== HSP90-7, Endoplasmin homolog, Arabidopsis thaliana [Q9STX5] ==

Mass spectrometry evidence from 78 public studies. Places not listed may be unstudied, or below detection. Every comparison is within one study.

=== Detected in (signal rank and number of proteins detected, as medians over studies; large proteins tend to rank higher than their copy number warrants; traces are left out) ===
dry seed	rank 13 of 2800 (1 study)
cell suspension culture	rank 56 of 4800 (1 study)
leaf epidermis	rank 86 of 3700 (1 study)
leaf epidermis (Arabidopsis thaliana with Fusarium graminearum)	rank 98 of 3600 (1 study)
mature pollen	rank 140 of 3700 (1 study)
root	rank 180 of 5700 (6 studies, 160 to 340)
leaf trichomes	rank 77 of 940 (1 study)
seed	rank 200 of 4400 (2 studies, 13 to 390)
whole plant	rank 220 of 4600 (3 studies, 140 to 630)
embryo	rank 140 of 1900 (1 study)
cultured cells	rank 200 of 3500 (3 studies, 110 to 400)
shoot	rank 250 of 4400 (5 studies, 96 to 560)
seedling	rank 230 of 3800 (19 studies, middle half 120 to 440)
rosette	rank 310 of 2500 (5 studies, 130 to 580)
leaf	rank 310 of 2100 (17 studies, middle half 220 to 410)
seedling (Arabidopsis thaliana with Actinacidiphila bryophytorum)	rank 440 of 2400 (1 study)
seedling (Arabidopsis thaliana with Actinacidiphila cocklensis)	rank 450 of 2400 (1 study)

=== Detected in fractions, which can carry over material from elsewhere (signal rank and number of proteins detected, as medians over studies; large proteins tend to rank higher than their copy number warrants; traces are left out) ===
leaf, membranes	rank 72 of 2000 (2 studies, 42 to 100)
leaf, Golgi apparatus	rank 44 of 730 (1 study)
inflorescence, nuclei-enriched extract	rank 110 of 3200 (1 study)
chloroplasts	rank 200 of 3700 (1 study)
seed, polysomes	rank 270 of 5300 (1 study)
cotyledon, soluble fraction	rank 160 of 1800 (1 study)
cell suspension culture, soluble fraction	rank 370 of 6000 (1 study)
seed, monosomes	rank 520 of 6300 (1 study)
hypocotyl, cytosol	rank 340 of 1700 (1 study)
hypocotyl, membranes	rank 250 of 910 (1 study)
leaf, thylakoid membranes	rank 390 of 2000 (1 study)
root, plasma membrane	rank 760 of 4800 (1 study)
leaf, cell wall	rank 600 of 2300 (1 study)
shoot, thylakoids	rank 710 of 2600 (1 study)

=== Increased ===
combined high light and chilling stress (72 h) vs control conditions, in Col-0 — rosette leaves of Arabidopsis thaliana Col-0 plants — 2.3x (n=3)
amiNAA10 knockdown vs wild type — leaves of Arabidopsis thaliana — 2x (n=3)
pNHP1 line vs wild type — leaves of 28-day-old Arabidopsis thaliana plants — 9.6x (n=3)
pNHP2 line vs wild type — leaves of 28-day-old Arabidopsis thaliana plants — 9.4x (n=3)
cold acclimation vs non-acclimated — apoplastic cell wall-associated proteins extracted with CaCl2 from rosettes of Arabidopsis thaliana accession Col-0 — 1.9x (n=4)
var1-1 mutant vs wild type, under cold stress at 12 °C — whole Arabidopsis thaliana plants — 2.5x (n=3)

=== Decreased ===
phosphate vs phosphate-starved — Arabidopsis thaliana suspension cell cultures — 1.6x (n=4)
carbon starvation vs control with carbon — Arabidopsis thaliana Col-0 plants — 2.7x (n=4)

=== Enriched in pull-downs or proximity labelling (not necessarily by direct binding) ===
SWP73B-YFP pull-down vs YFP-only control — anti-GFP pull-downs from three-week-old Arabidopsis thaliana plants — 2.9x (n=6)
SWP73A-YFP pull-down vs YFP-only control — anti-GFP pull-downs from three-week-old Arabidopsis thaliana plants — 2.3x (n=6)
SWI3D-YFP pull-down vs YFP-only control — anti-GFP pull-downs from three-week-old Arabidopsis thaliana plants — 2x (n=3)
ERC1-TurboID pull-down vs TurboID alone — streptavidin pull-downs of biotinylated proteins from Arabidopsis thaliana seedlings expressing TurboID — quantified only in ERC1-TurboID (n=3)

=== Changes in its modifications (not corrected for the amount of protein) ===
K661 ubiquitination (K-ε-GG) (Q9STX5): dexamethasone (10 µM, 6 h, VND7 induction) vs mock, in VND7-VP16-GR line — 10-day-old Arabidopsis thaliana seedlings — quantified only in VND7 DEX (n=4)